Arabidopsis thaliana HAG3 Elongator complex protein 3 [Q93ZR1]

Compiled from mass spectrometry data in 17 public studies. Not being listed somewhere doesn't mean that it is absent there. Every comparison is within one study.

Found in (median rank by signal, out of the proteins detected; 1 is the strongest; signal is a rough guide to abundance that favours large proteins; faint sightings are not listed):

  whole plant; no. 2800 of 7700 (2 studies, 2500 to 3000)
  cultured cells; no. 1900 of 3500 (3 studies, 720 to 2700)
  seedling; no. 2400 of 4900 (3 studies, 1700 to 2600)
  seed; no. 3400 of 7800 (1 study)
  mature pollen; no. 2500 of 3700 (1 study)
  cell suspension culture; no. 3000 of 4800 (1 study)
  shoot; no. 3100 of 5000 (2 studies, 2400 to 3900)
  root; no. 3900 of 7100 (4 studies, 3300 to 5000)

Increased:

  Arabidopsis thaliana suspension cell cultures | phosphate vs phosphite | 1.5× (n=4)

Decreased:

  Arabidopsis thaliana Col-0 plants | carbon starvation vs control with carbon | 2× (n=4)
  Arabidopsis thaliana Col-0 plants | nitrogen starvation vs control with nitrogen | 1.9× (n=4)
  Arabidopsis thaliana plants | carbon starvation vs control with carbon, in atg5 knockout | 3.2× (n=4)
  Arabidopsis thaliana plants | nitrogen starvation vs control with nitrogen, in atg5 knockout | 1.7× (n=4); this study has 2 more such comparisons

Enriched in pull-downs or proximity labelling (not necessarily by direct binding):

  anti-HA immunoprecipitates from Arabidopsis thaliana seedlings | 3HA-FBW2 pull-down in ago1-27 mutant vs Col-0 control | quantified only in FBW2 in ago1-27 (n=4)
  anti-GFP pull-downs from Arabidopsis thaliana seedlings | GFP-FREE1 pull-down vs GFP alone | quantified only in GFP-FREE1 (n=3)